== 40S ribosomal protein S28-like protein (CTHT_0046470) in Chaetomium thermophilum ==

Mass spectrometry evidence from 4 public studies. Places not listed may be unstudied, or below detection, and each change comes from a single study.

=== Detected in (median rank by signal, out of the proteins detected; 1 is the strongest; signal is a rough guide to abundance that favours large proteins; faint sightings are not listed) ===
cultured cells	no. 110 of 5000 (1 study)
mycelium	no. 2200 of 3700 (1 study)

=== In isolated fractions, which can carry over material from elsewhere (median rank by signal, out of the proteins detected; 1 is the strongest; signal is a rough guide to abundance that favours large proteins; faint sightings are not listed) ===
cultured cells, high-molecular-weight SEC fractions	no. 53 of 3000 (1 study)

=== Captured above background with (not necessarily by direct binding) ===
SND3-TwinStrep/CCDC47-FLAG pull-down vs wild-type control pull-down, both in the ribosome-pellet fraction — ribosome-pellet fraction of anti-FLAG pull-downs from Chaetomium thermophilum membranes — 2.1-fold (n=4)